TALDO1 (Transaldolase) in Macaca mulatta

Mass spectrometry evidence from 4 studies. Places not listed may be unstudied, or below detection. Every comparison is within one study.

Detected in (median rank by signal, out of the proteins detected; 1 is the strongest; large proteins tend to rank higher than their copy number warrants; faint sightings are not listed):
- spleen: no. 110 of 6400 (1 study)
- pituitary gland: no. 130 of 7200 (1 study)
- thyroid gland: no. 110 of 5000 (1 study)
- thymus: no. 150 of 6800 (1 study)
- fallopian tube: no. 150 of 6400 (1 study)
- ovary: no. 150 of 4400 (1 study)
- lung: no. 180 of 6200 (1 study)
- adrenal gland: no. 220 of 7100 (1 study)
- cecum: no. 240 of 6500 (1 study)
- uterus: no. 210 of 4800 (1 study)
- skin of back: no. 220 of 5300 (1 study)
- stomach: no. 260 of 6600 (1 study)
- aortic arch: no. 230 of 4800 (1 study)
- ileocecum: no. 270 of 5300 (1 study)
- carotid artery: no. 270 of 4500 (1 study)
- entorhinal cortex: no. 150 of 1300 (1 study)
- facial skin: no. 260 of 3400 (1 study)
- kidney: no. 350 of 5900 (1 study)
- duodenum: no. 350 of 5900 (1 study)
- femoral artery: no. 310 of 3500 (1 study)
- hippocampus: no. 400 of 5800 (1 study)
- primary visual cortex: no. 190 of 1200 (1 study)
- hypothalamus: no. 430 of 6100 (1 study)
- liver: no. 390 of 4900 (1 study)
- frontal pole: no. 500 of 6000 (1 study)
- pancreas: no. 500 of 5300 (1 study)
- dorsolateral prefrontal cortex: no. 240 of 1100 (1 study)
- femoral vein: no. 440 of 3300 (1 study)
- supramarginal gyrus: no. 640 of 6200 (1 study)
- superior temporal gyrus: no. 680 of 6000 (1 study)
- heart: no. 530 of 3300 (1 study)
- seminal plasma: no. 370 of 1600 (1 study)
- skeletal muscle: no. 830 of 2000 (1 study)

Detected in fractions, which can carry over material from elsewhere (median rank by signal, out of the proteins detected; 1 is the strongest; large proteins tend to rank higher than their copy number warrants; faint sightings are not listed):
- amniotic fluid, depleted of abundant proteins: no. 180 of 1300 (1 study)